LPU83_pLPU83d_1388 (STAS domain-containing protein) in Rhizobium favelukesii

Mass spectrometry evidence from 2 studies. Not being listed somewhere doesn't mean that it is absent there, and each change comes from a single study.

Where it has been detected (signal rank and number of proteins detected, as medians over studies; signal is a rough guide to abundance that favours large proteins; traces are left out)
- cultured cells — no. 1000 of 3300 (1 study)

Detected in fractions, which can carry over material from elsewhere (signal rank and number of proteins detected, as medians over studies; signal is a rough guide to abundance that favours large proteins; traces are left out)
- cultured cells, cytosol — no. 520 of 1800 (1 study)
- cultured cells, membranes — no. 760 of 2800 (1 study)